Title: Dynein, axonemal, assembly factor 5 (Dnaaf5), Rattus norvegicus

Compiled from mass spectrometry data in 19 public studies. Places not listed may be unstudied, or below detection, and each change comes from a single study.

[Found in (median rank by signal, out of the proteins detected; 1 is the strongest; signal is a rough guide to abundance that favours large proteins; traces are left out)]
PC12 cells; #850 of 3900 (1 study)
spermatids; #1100 of 4200 (1 study)
spermatocytes; #1100 of 4300 (1 study)
testis; #1300 of 4400 (2 studies, 1200 to 1400)
heart primordium; #1800 of 7200 (1 study)
primitive heart tube; #2200 of 7100 (1 study)
astrocytes; #1900 of 3700 (1 study)
Sertoli cells; #2100 of 4400 (1 study)
lung; #2900 of 7600 (2 studies, 2800 to 3000)
INS-1 cells; #2400 of 5000 (1 study)
RCS cells; #2300 of 3400 (1 study)
INS-1E cells; #4300 of 10000 (1 study)
spinal cord; #3500 of 6700 (2 studies, 3300 to 3800)
cultured neuronal cells; #3400 of 6300 (1 study)
kidney; #4100 of 7600 (2 studies, 3600 to 4600)
neurointermediate lobe of pituitary; #4400 of 7000 (1 study)
heart; #4500 of 6700 (1 study)

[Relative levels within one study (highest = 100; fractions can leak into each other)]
testis 100, lung 24, kidney 13
fractions of INS-1E cells: cytoplasm 100, whole 40, membranes 5, nucleus 4

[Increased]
angiotumoroid (tumor cells plus microvascular fragments) vs microvascular fragment spheroid, in angiotumoroids of primary rat breast tumor cells co-cultured with adipose-derived microvascular fragments in low-attachment culture vs spheroids of rat adipose-derived microvascular fragments grown in low-attachment culture: 2.2x (n=4)

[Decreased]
7-day myotubes vs undifferentiated myoblasts, in membrane-enriched fraction of rat L6 myoblast cell line differentiated into myotubes: 1.3x (n=3)
Torin1 vs untreated, wild type, in rat RCS chondrosarcoma cells: 1.8x (n=4)

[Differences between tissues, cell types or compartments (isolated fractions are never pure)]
cytoplasm vs total lysate, in Rattus norvegicus INS-1E cells: 2x higher (n=3)
membrane fraction vs total lysate, in Rattus norvegicus INS-1E cells: 9x lower (n=3)
nucleus vs total lysate, in Rattus norvegicus INS-1E cells: 11x lower (n=3)
testis vs kidney, in Rattus norvegicus: 8.1x higher (n=4)